## Escherichia coli panC, Pantothenate synthetase

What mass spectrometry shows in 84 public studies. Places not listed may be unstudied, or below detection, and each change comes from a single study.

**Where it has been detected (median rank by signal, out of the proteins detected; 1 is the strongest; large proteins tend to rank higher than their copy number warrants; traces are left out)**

cultured cells (Escherichia coli with Escherichia virus T7); rank 390 of 2700 (1 study)
cultured cells (Escherichia coli with Piromyces finnis); rank 330 of 1600 (1 study)
cultured cells; rank 410 of 1600 (72 studies, middle half 310 to 540)
cultured cells (Escherichia coli with Escherichia phage hildybeyeler); rank 620 of 2400 (1 study)
biofilm; rank 640 of 2100 (2 studies, 590 to 700)
biofilm (Proteus mirabilis with Escherichia coli); rank 1200 of 5300 (1 study)
adhered cells; rank 530 of 1000 (1 study)
biofilm (Proteus mirabilis with Escherichia coli with Enterococcus faecalis); rank 1400 of 5700 (1 study)
cultured cells (Escherichia coli with Eggerthella lenta); rank 810 of 1300 (1 study)
SNU-C5 cells (Homo sapiens with Escherichia coli); rank 5800 of 9100 (1 study)

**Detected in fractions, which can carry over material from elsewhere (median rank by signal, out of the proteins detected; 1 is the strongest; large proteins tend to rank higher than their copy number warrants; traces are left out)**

cultured cells, soluble fraction; rank 250 of 2100 (1 study)
cultured cells, soluble high molecular weight fraction; rank 280 of 1800 (1 study)
cultured cells, insoluble fraction; rank 500 of 2100 (1 study)

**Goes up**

Escherichia coli K-12 MG1655 cells; L31 deletion vs wild type: 1.6-fold (n=3)
Escherichia coli W3110 Δrha cells carrying a rhamnose-inducible expression vector, grown in LB; periplasmic hGH production (DsbA signal peptide) vs empty vector: 1.7-fold (n=3)
Escherichia coli W3110 Δrha cells carrying a rhamnose-inducible expression vector, grown in LB; periplasmic hGH production (PhoA signal peptide) vs empty vector: 1.8-fold (n=3)
Escherichia coli MG1655 cultures grown to mid-log phase; relA spoT double mutant vs wild type: 1.7-fold (n=3)
Escherichia coli K-12 MG1655 cultures; 5x rnpA49 amplification vs rnpA49 parent, both at 30 C: 1.4-fold (n=2)
engineered fermentation-deficient Escherichia coli CM15 strain expressing the rBOX fatty-alcohol pathway, grown on glucose in M9 medium; evolved clones after 18 rounds of adaptive evolution vs starting unevolved strain: 1.7-fold (n=3)
human SNU-C5 colorectal cancer cells; EPEC-0 infection (2 h) vs uninfected: 9.8-fold (n=2)
human SNU-C5 colorectal cancer cells; EPEC-1 infection (2 h) vs uninfected: 43-fold (n=2)
human SNU-C5 colorectal cancer cells; EPEC-2 infection (2 h) vs uninfected: 38-fold (n=2)
human SNU-C5 colorectal cancer cells; EPEC-1 TirAA infection (2 h) vs uninfected: 54-fold (n=2)

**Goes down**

Escherichia coli ATCC 25922 grown to early stationary phase in Mueller-Hinton broth; nitroxoline-resistant mutant M10 vs wild type: 1.5-fold (n=4)
engineered formatotrophic Escherichia coli K4 strains carrying the mevalonate pathway plasmid; evolved K4Me2 vs K4e parental strain, during mevalonate production: 1.8-fold (n=4)
engineered formatotrophic Escherichia coli K4 strains; evolved K4Me2 vs K4e parental strain: 1.6-fold (n=3)

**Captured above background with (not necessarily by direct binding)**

probe-labelled proteins enriched from live Escherichia coli K12 ΔpdxJ cells; PL11 probe enrichment vs DMSO: 2.1-fold (n=3)
photoaffinity probe streptavidin pull-downs from Escherichia coli K-12 lysate; phosphohistidine analog probe pull-down vs methyl control probe pull-down: 2.4-fold (n=3)
pull-downs from Escherichia coli MG1655 lysate with immobilized DXPS-ABP 1 adducts; DXPS-ABP 1 adduct pull-down vs biotin control: 3-fold (n=3, technical repeats)